Ebp (3-beta-hydroxysteroid-Delta(8),Delta(7)-isomerase), Mus musculus

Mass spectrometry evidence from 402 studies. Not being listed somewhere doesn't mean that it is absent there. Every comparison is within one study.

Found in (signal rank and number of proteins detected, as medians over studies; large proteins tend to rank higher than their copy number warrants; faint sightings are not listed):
- liver-recruited macrophages — rank 260 of 4600 (1 study)
- cancer-associated fibroblasts — rank 320 of 5500 (1 study)
- AML12 cells — rank 290 of 4100 (3 studies, 260 to 1100)
- peritoneal macrophages — rank 440 of 6800 (1 study)
- cultured microglia — rank 530 of 7000 (1 study)
- spinal cord macrophages — rank 700 of 8400 (1 study)
- Hepa 1-6 cells — rank 620 of 6100 (2 studies, 430 to 800)
- splenic red pulp macrophages — rank 680 of 6400 (1 study)
- marginal zone B cells — rank 650 of 4900 (1 study)
- splenic marginal zone B cells — rank 660 of 4900 (1 study)
- prostate — rank 530 of 3100 (2 studies, 510 to 550)
- small intestine — rank 820 of 6900 (1 study)
- hepatocytes — rank 610 of 3600 (4 studies, 270 to 2600)
- C2C12 myotubes — rank 630 of 3700 (4 studies, 370 to 1300)
- CGR8 cells — rank 810 of 6000 (1 study)
- liver — rank 740 of 4800 (79 studies, middle half 580 to 1500)
- astrocytes — rank 940 of 6800 (2 studies, 780 to 1100)
- microglia — rank 980 of 6100 (8 studies, middle half 830 to 1900)
- CD4+ T cells — rank 1000 of 6300 (6 studies, 790 to 3300)
- MEF cells — rank 920 of 5100 (1 study)
- bone marrow inflammatory monocytes — rank 1100 of 6700 (1 study)
- superior mesenteric artery — rank 660 of 2400 (1 study)
- small intestine epithelium — rank 890 of 4200 (2 studies, 840 to 930)
- GT1-7 cells — rank 870 of 3700 (1 study)
- bone marrow-derived macrophages (Mus musculus with Mycobacterium avium) — rank 660 of 2100 (1 study)
- IMG microglial cells — rank 1300 of 7700 (2 studies, 860 to 1700)
- subcutaneous adipose tissue — rank 1400 of 8700 (1 study)
- pancreas — rank 1300 of 7400 (2 studies, 1000 to 1500)
- Paneth cells (Mus musculus with Salmonella enterica) — rank 990 of 4600 (1 study)
- hematopoietic progenitor cells — rank 1200 of 6600 (1 study)
- aorta — rank 1000 of 4800 (1 study)
- podocytes — rank 910 of 3500 (1 study)
- Paneth cells — rank 1100 of 4600 (1 study)
- intestinal epithelial cells — rank 1400 of 7300 (1 study)
- naive CD8+ T cells — rank 1100 of 4700 (2 studies, 940 to 1300)
- gonadal white adipocytes — rank 1400 of 7600 (1 study)
- paw skin — rank 1300 of 6900 (2 studies, 1300 to 1400)
- γδT17 cells — rank 1300 of 6100 (1 study)
- Hoxb8-derived neutrophils — rank 1100 of 3900 (1 study)
- pancreatic cancer organoids — rank 1200 of 5100 (1 study)
- dorsal root ganglion — rank 1600 of 8800 (2 studies, 1600 to 1700)
- primary hepatocytes — rank 1200 of 4900 (2 studies, 510 to 1900)
- pancreatic islets — rank 1500 of 7000 (4 studies, 1000 to 2800)
- brain endothelial cells — rank 1200 of 4300 (5 studies, 480 to 2000)
- adipose tissue — rank 1400 of 6500 (1 study)
- spinal cord stem cell cultures — rank 1600 of 7700 (1 study)
- cardiomyocytes — rank 1400 of 5500 (1 study)
- CD8+ T cells — rank 1500 of 6500 (12 studies, middle half 1100 to 1900)
- pancreatic cancer cells — rank 1600 of 7100 (1 study)
- ileum — rank 1200 of 3800 (2 studies, 870 to 1500)
- alveolar macrophages — rank 1200 of 4000 (1 study)
- glomerular endothelial cells — rank 1200 of 4000 (1 study)
- thymus — rank 1800 of 7800 (3 studies, 1300 to 2500)
- saliva — rank 1100 of 2700 (1 study)
- intestine — rank 1800 of 7600 (3 studies, 1700 to 4200)
- bone marrow-derived macrophages — rank 1600 of 5600 (6 studies, 660 to 2600)
- distal colon — rank 1600 of 6000 (1 study)
- cytotoxic T cells — rank 1700 of 6600 (5 studies, 1400 to 3500)
- T cells — rank 1600 of 6100 (3 studies, 990 to 3800)
- 3T3-L1 adipocytes — rank 990 of 2200 (1 study)
- forebrain excitatory neurons — rank 1500 of 4700 (1 study)
- jejunum — rank 1600 of 5400 (3 studies, 1100 to 5600)
- kidney — rank 1600 of 5700 (17 studies, middle half 1200 to 2500)
- hypothalamus — rank 1700 of 6600 (2 studies, 1600 to 1800)
- testis — rank 1700 of 6200 (6 studies, 810 to 5100)
- fibroblasts — rank 1500 of 4800 (1 study)
- Hoxb8 progenitor cells — rank 1500 of 4800 (1 study)
- thoracic aorta — rank 2000 of 7900 (1 study)
- leukemia stem cells — rank 1700 of 6100 (2 studies, 990 to 2500)
- retina — rank 1700 of 5400 (6 studies, 580 to 2200)
- hippocampal neurons — rank 1900 of 7300 (2 studies, 1300 to 2500)
- glomerulus — rank 1500 of 4100 (2 studies, 1200 to 1700)
- naive CD4+ T cells — rank 1400 of 3800 (3 studies, 1000 to 1600)
- primary neurons — rank 2200 of 9200 (1 study)
- proximal colon — rank 1800 of 5900 (1 study)
- intestinal organoids — rank 1600 of 4600 (3 studies, 1000 to 1600)
- visceral adipose tissue — rank 1900 of 6400 (2 studies, 1400 to 2400)
- C2C12 cells — rank 2000 of 7200 (1 study)
- blastocyst — rank 1700 of 5100 (2 studies, 1200 to 2200)
- bEnd.3 cells — rank 1700 of 5300 (2 studies, 1300 to 2200)
- activated B cells — rank 2100 of 7800 (2 studies, 1800 to 2400)
- LM3 cells — rank 1800 of 5800 (1 study)
- skin — rank 1800 of 5500 (2 studies, 1300 to 2200)
- sperm — rank 1600 of 4200 (3 studies, 1400 to 2600)
- mesangial cells — rank 1400 of 3500 (1 study)
- Th17 cells — rank 1400 of 3100 (1 study)
- AML cells — rank 1800 of 5600 (1 study)
- natural killer cells — rank 1700 of 4600 (2 studies, 1100 to 2200)
- lung — rank 2000 of 7000 (9 studies, middle half 1600 to 2500)
- colon — rank 1600 of 4400 (8 studies, middle half 1400 to 1700)
- fetal liver HSPCs — rank 1400 of 3300 (1 study)
- embryonic fibroblasts — rank 1900 of 5700 (16 studies, middle half 1600 to 2300)
- gastric epithelial cells — rank 1700 of 4400 (1 study)
- subcutaneous white adipose tissue — rank 2100 of 6900 (2 studies, 1600 to 2600)
- nucleus pulposus — rank 1700 of 4300 (1 study)
- reprogrammed hepatocytes — rank 1600 of 3800 (1 study)
- epididymal white adipose tissue — rank 2000 of 6200 (3 studies, 1700 to 2900)
- cerebellum — rank 2000 of 6000 (5 studies, 1100 to 2500)
- sciatic nerve — rank 2200 of 6700 (4 studies, 1700 to 2500)
- round spermatids — rank 1900 of 5200 (1 study)
- activated T cells — rank 1300 of 2300 (1 study)
- colon epithelial cells — rank 1900 of 4700 (4 studies, 1100 to 4400)
- spinal cord — rank 1600 of 3500 (3 studies, 1400 to 3600)
- inhibitory forebrain neurons — rank 1700 of 3800 (1 study)
- granulosa cells — rank 1600 of 3200 (1 study)
- Th2 cells — rank 2400 of 7100 (1 study)
- small cell lung cancer cells — rank 2200 of 5700 (1 study)
- bone marrow-derived dendritic cells — rank 1600 of 3200 (1 study)
- CLU177 cells — rank 1800 of 4100 (1 study)
- lineage-negative bone marrow cells — rank 1800 of 4000 (1 study)
- stomach — rank 2500 of 7700 (3 studies, 2300 to 4100)
- kidney tubules — rank 2300 of 6100 (2 studies, 2200 to 2300)
- liver sinusoidal endothelial cells — rank 2300 of 6500 (1 study)
- B cells — rank 2000 of 4700 (2 studies, 1900 to 2200)
- calvarial osteoblasts — rank 2100 of 4800 (1 study)
- cortical neurons — rank 2300 of 5800 (2 studies, 1800 to 2800)
- MutuDC cells — rank 2400 of 6400 (1 study)
- bone marrow monocytes — rank 2000 of 4100 (1 study)
- kidney glomerulus — rank 2900 of 8800 (1 study)
- brown adipose tissue — rank 2100 of 4600 (7 studies, 1300 to 3300)
- bone marrow neutrophils — rank 2000 of 4200 (1 study)
- ovary — rank 2600 of 6900 (2 studies, 2500 to 2600)
- osteoclasts — rank 1800 of 3400 (1 study)
- quadriceps muscle — rank 1800 of 3100 (1 study)
- Neuro-2a cells — rank 2700 of 7200 (2 studies, 2300 to 3100)
- mast cells — rank 2600 of 6600 (1 study)
- corpus callosum — rank 2300 of 5100 (2 studies, 1400 to 3100)
- spleen — rank 2800 of 7800 (8 studies, middle half 1600 to 3500)
- pre-B cells — rank 1800 of 3100 (1 study)
- back skin — rank 1900 of 3600 (1 study)
- circle of Willis — rank 2100 of 4000 (1 study)
- Ba/F3 cells — rank 2500 of 5700 (1 study)
- dentate gyrus granule cell layer — rank 2000 of 3700 (1 study)
- spleen B cells — rank 2600 of 5900 (2 studies, 2000 to 3100)
- J774A.1 cells — rank 2600 of 5900 (1 study)
- embryonic stem cells — rank 2400 of 5000 (11 studies, middle half 1900 to 3100)
- left ventricle — rank 2400 of 5000 (2 studies, 1800 to 3000)
- skeletal muscle — rank 2600 of 5700 (2 studies, 1800 to 3400)
- peritoneal mast cells — rank 2400 of 4700 (1 study)
- NIH-3T3 cells — rank 2400 of 4900 (3 studies, 2200 to 3100)
- cecum — rank 2300 of 4200 (1 study)
- T-cell blasts — rank 2300 of 4100 (1 study)
- alveolar type 2 cells — rank 2200 of 3700 (1 study)
- brainstem — rank 2100 of 3300 (1 study)
- preosteoclasts — rank 2700 of 5600 (1 study)
- neuroblastoma tumor — rank 3400 of 8200 (2 studies, 2700 to 4000)
- hepatoma cells — rank 3500 of 8600 (1 study)
- hippocampus — rank 3100 of 6700 (9 studies, middle half 2300 to 3700)
- calvaria — rank 2500 of 4600 (1 study)
- primary myoblasts — rank 2400 of 4100 (1 study)
- bone marrow — rank 3300 of 7600 (2 studies, 2700 to 3900)
- peritoneal exudate cells — rank 2600 of 4700 (1 study)
- heart — rank 2700 of 4900 (6 studies, 1800 to 3700)
- forepaw — rank 2300 of 3500 (1 study)
- gastruloids — rank 2900 of 5500 (1 study)
- immortalized bone marrow-derived macrophages — rank 3000 of 5700 (2 studies, 2900 to 3100)
- cardiac outflow tract — rank 3200 of 6200 (1 study)
- colon (Mus musculus with Citrobacter rodentium) — rank 2800 of 4700 (1 study)
- lung neutrophils — rank 2500 of 3800 (1 study)
- brain — rank 3200 of 6000 (11 studies, middle half 2400 to 3700)
- hippocampal CA pyramidal cell layer — rank 2500 of 3800 (1 study)
- cortex — rank 3400 of 6700 (1 study)
- MIN6 cells — rank 3900 of 8300 (1 study)
- BV-2 cells — rank 3400 of 6200 (3 studies, 810 to 3600)
- lung tumor — rank 2900 of 4400 (1 study)
- pericytes — rank 3100 of 5000 (1 study)
- RAW264.7 cells — rank 3400 of 5300 (3 studies, 1500 to 3600)
- forearm bone — rank 4000 of 6400 (1 study)
- blood progenitor cells — rank 4700 of 8300 (1 study)
- large intestine — rank 4600 of 7300 (1 study)
- pluripotent stem cells — rank 4800 of 7000 (1 study)
- spermatogonia — rank 5000 of 7300 (1 study)
- posterior presomitic mesoderm — rank 5400 of 7800 (1 study)
- somites — rank 5500 of 7800 (1 study)

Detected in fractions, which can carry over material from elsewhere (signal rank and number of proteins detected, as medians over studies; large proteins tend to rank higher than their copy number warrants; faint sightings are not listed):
- GT1-7 cells, light organelle pellet — rank 140 of 3500 (1 study)
- liver, nuclear extract — rank 400 of 6500 (1 study)
- lung, extracellular vesicles — rank 290 of 2600 (1 study)
- bone marrow, membranes — rank 600 of 8500 (1 study)
- B16-F10 cells, protein aggregates — rank 260 of 1400 (1 study)
- liver, membranes — rank 450 of 3500 (1 study)
- liver, mitochondria — rank 380 of 2000 (4 studies, 270 to 470)
- hepatic stellate cells, membranes — rank 570 of 3900 (1 study)
- liver, cytoplasm — rank 760 of 6600 (1 study)
- brown adipocytes, mitochondria — rank 550 of 3200 (1 study)
- adipocytes, extracellular vesicles — rank 420 of 1800 (1 study)
- induced regulatory T cells, cell surface — rank 530 of 2400 (1 study)
- T-cell blasts, exosomes — rank 640 of 3100 (1 study)
- brain, extracellular vesicles — rank 780 of 3700 (1 study)
- embryonic stem cells, nucleus — rank 1000 of 6700 (1 study)
- T-cell blasts, T-cell immunological synaptosomes — rank 770 of 3300 (1 study)
- cortical neuron neurites, neurites — rank 1200 of 4500 (1 study)
- small intestinal epithelial cells, membranes — rank 1500 of 6400 (1 study)
- C2C12 cells, cytoplasm — rank 1900 of 6900 (1 study)

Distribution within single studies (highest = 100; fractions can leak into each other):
- liver 100, brain 39, kidney 31
- thymus 100, kidney 55
- blastocyst 100, 8-cell embryo 17, morula 17
- cerebellum 100, hippocampus 53, cerebral cortex 45
- liver 100, kidney 35, brain 19
- liver 100, spleen 72, bone marrow 57, stomach 56, down to brain 27
- paw skin 100, dorsal root ganglion 84, sciatic nerve 45, dorsal spinal cord 42
- fractions of 4T1 cells: 2800 g pellet 100, motile vesicles 98, blebbisomes 60, large extracellular vesicles 30, down to small extracellular vesicles 3

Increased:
- mouse oocytes and preimplantation embryos | 8-cell embryo vs 4-cell embryo | quantified only in 8-cell (n=3)
- primary B cells from mouse lymph nodes | MYCi361 vs untreated, both activated | 2-fold (n=3)
- blastocysts from C57BL/6J female x PWK/PhJ male mice, cultured in vitro from 8-cell embryos vs full-grown oocytes of C57BL/6J female mice | blastocyst vs full-grown oocyte | quantified only in Blastocyst (n=2)
- sorted CD45-intermediate B220-intermediate IgM-negative pro- and pre-B cell precursors from bone marrow of mice | leukemia with heterozygous mutant IL7R vs control pro/pre-B cells | 1.9-fold (n=3)
- mouse embryonic fibroblasts and early iPSC colonies during reprogramming with Yamanaka factors | CYLD-deficient vs wild-type, day 3 of reprogramming | 1.8-fold (n=3)
- mouse embryonic stem cell-derived gastruloids | 48 h vs 0 h | quantified only in 48 h (n=3)
- mouse embryonic stem cell-derived gastruloids | 72 h vs 0 h | 2-fold (n=3)
- mouse embryonic stem cell-derived gastruloids | 96 h vs 0 h | 2.1-fold (n=3)
- mouse embryonic stem cell-derived gastruloids | 120 h vs 0 h | quantified only in 120 h (n=3)
- kidney of C57BL/6J mice | 4 weeks vs 1 week of age | 1.6-fold (n=10)
- liver of male C57BL/6 mice | NPLC0393 vs no NPLC0393, both with CCl4 | 1.5-fold (n=3)
- cytoplasmic fraction of livers from 3-month-old C57BL/6 mice | p62 T352A knock-in vs p62 wild type, both with hepatocyte Atg7 knockout | 1.5-fold
- macrophages differentiated in culture from mouse Hoxb8 progenitors with M-CSF | LPS (100 ng/ml, 24 h) vs untrained | 1.9-fold (n=4)
- cultured primary mouse mast cells | IL-4 and IL-33 vs untreated | 1.7-fold (n=4)
- cultured primary mouse mast cells | IgE, IL-4 and IL-33 vs untreated | 2.4-fold (n=4)
- mouse embryonic fibroblast (MEF) cells | osmotic stress (sucrose 450 mosm/L, 24 h) vs control medium, both mock transfected | 1.5-fold (n=5)
- mouse embryonic fibroblast (MEF) cells | osmotic stress (sucrose 450 mosm/L, 24 h) vs control medium, both Bpgm knockdown | 1.7-fold (n=5)
- primary myoblasts isolated from mouse gastrocnemius muscle and expanded in culture | ERK inhibitor (24 h) vs DMSO | 2.4-fold (n=3)
- right ventricle of adult mice | chronic hypoxia vs standard chow diet (normoxia) | 3.5-fold (n=4)
- sorted male germ cells from mouse testis | round spermatids vs late diplotene spermatocytes | 3.1-fold (n=3)
- back skin of adult mice | imiquimod with vehicle gel vs vehicle gel only | 1.8-fold (n=6)
- splenic B cells from adult C57BL/6J mice | fluvastatin pre-treatment vs none, both LPS + IL-4 in cholesterol-free medium | 1.7-fold (n=4)

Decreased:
- primary B cells from mouse lymph nodes | activated vs naive | 3.6-fold (n=3)
- B cells purified from lymph nodes of adult C57BL/6 mice | anti-IgM (40 h) vs naive | 1.6-fold (n=3)
- B cells purified from lymph nodes of adult C57BL/6 mice | anti-IgM + anti-CD40 (40 h) vs naive | 1.7-fold (n=3)
- B cells purified from lymph nodes of adult C57BL/6 mice | anti-IgM + anti-CD40 + IL-4 (40 h) vs naive | 1.5-fold (n=3)
- brown adipose tissue of adult male C57BL/6J mice | diet-induced obesity (high-fat diet) vs normal chow control | 1.6-fold (n=6)
- brown adipose tissue of mice | Emc3 knockout vs floxed control | 2.7-fold (n=3)
- CD8+ T cells from wild-type mice | CD3/CD28 stimulation for 48 h vs not stimulated, Foxk1 knockout | 1.8-fold (n=4)
- mouse embryonic stem cells (E14TG2a) differentiated towards epiblast-like cells | 48 h of epiblast-like cell induction vs untreated | 2.8-fold (n=4)
- mouse embryonic stem cells (E14TG2a) differentiated towards epiblast-like cells | 72 h of epiblast-like cell induction vs untreated | 4.8-fold (n=4)
- mouse E14Tg2a embryonic stem cells | serum/LIF steady state vs 2iL ground state | 1.6-fold (n=3)
- mouse E14Tg2a embryonic stem cells | epiblast-like stem cells (72 h) vs 2iL ground state | 2.9-fold (n=3)
- mouse E14Tg2a embryonic stem cells | 2iL to serum/LIF for 1 day vs 2iL | 1.7-fold (n=3)
- mouse E14Tg2a embryonic stem cells | 2iL to serum/LIF for 3 days vs 2iL | 2.7-fold (n=3)
- mouse E14Tg2a embryonic stem cells | 2iL to serum/LIF for 7 days vs 2iL | 2.9-fold (n=3)
- female 1.8 XX mouse embryonic stem cells | XO vs XX wild type | 3-fold (n=6)
- hearts of adult C57BL/6J mice | Alpk3 W1538X mutant (control AAV9) vs wild type | 1.6-fold (n=5)
- kidney of adult male C57Bl6 mice | 30% caloric restriction vs ad libitum feeding, both with vehicle | quantified only in ad libitum (n=5)
- liver of male C57BL/6 mice | CCl4 vs olive oil control | 1.6-fold (n=3)
- liver of mice | advanced NASH (fibrotic) vs normal | 1.5-fold (n=8)
- liver of mice | liver-specific Lonp1 knockout vs wild type | 2.2-fold (n=3)
- cytoplasmic fraction of livers from 3-month-old C57BL/6 mice | hepatocyte-specific Atg7 knockout vs control | 1.5-fold
- lungs of adult female Balb/c mice | 4T1 tumor-bearing sham-irradiated vs non-tumor-bearing control | quantified only in healthy control (n=4)
- sciatic nerve of C57BL/6J mice | 14-week-old vs 4-week-old females | 1.5-fold (n=3)
- flow-sorted splenic CD4+ T cells from Plasmodium chabaudi-infected mice at day 6 of infection | activated (CD11a-positive) vs control (CD11a-negative) CD4+ T cells, in wild-type mice | 1.6-fold (n=3)
- superior mesenteric artery of 14-week-old mice | smooth muscle-specific LRP1 knockout vs wild type | 1.6-fold (n=4)

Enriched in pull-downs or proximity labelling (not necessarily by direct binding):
- streptavidin pull-downs of biotin-tetrazine clicked proteins from mouse DC2.4 dendritic cells | 10 µM sterculic acid vs vehicle, both after 100 ng/mL LPS for 24 h | 3.2-fold (n=3)
- streptavidin pull-downs of mitochondrial proximity-labeled proteins from dissociated kidney cells of healthy C57BL/6 mice | photocatalyst CAT-S labeling vs no-catalyst control | 6-fold (n=3)

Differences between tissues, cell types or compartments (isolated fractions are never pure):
- extracellular vesicles from mouse 4T1 breast cancer cells | MoVes vs small EVs | 39-fold higher (n=3)
- extracellular vesicles from mouse 4T1 breast cancer cells | MoVes vs large EVs | 2.8-fold higher (n=3)
- Mus musculus | brain capillary fraction vs whole brain lysate | 4.9-fold higher (n=4)
- Mus musculus | isolated brain endothelial cells vs full brain tissue | 3.7-fold higher (n=4)
- Mus musculus | dorsal spinal cord vs dorsal root ganglia | 1.9-fold lower (n=6)
- Mus musculus | kidney vs brain | 1.8-fold higher (n=2)
- Mus musculus nuclear extract | kidney vs liver, ZT4 | 11-fold lower (n=3)
- Mus musculus nuclear extract | kidney vs liver, ZT7 | 14-fold lower (n=3)
- Mus musculus nuclear extract | kidney vs liver, ZT10 | 3.6-fold lower (n=3)
- Mus musculus | liver vs brain | 2.6-fold higher (n=2)
- Mus musculus | liver vs brain | 5.3-fold higher (n=2)
- Mus musculus | lung vs kidney | quantified only in kidney (n=3)
- Mus musculus nuclear extract | lung vs liver, ZT7 | 11-fold lower (n=3)
- Mus musculus nuclear extract | lung vs liver, ZT10 | 15-fold lower (n=3)
- Mus musculus | epithelial cell-enriched fraction vs whole jejunum tissue | 1.6-fold higher (n=9)
- Mus musculus T-cell blasts | TIS vs parental cell lysate | 2.5-fold higher (n=3)
- Mus musculus T-cell blasts | exosomes vs parental cell lysate | 16-fold higher (n=3)
- Mus musculus T-cell blasts | TIS vs parental cell lysate | 12-fold higher (n=3)
- Mus musculus T-cell blasts | exosomes vs parental cell lysate | quantified only in CD8 T cells (n=3)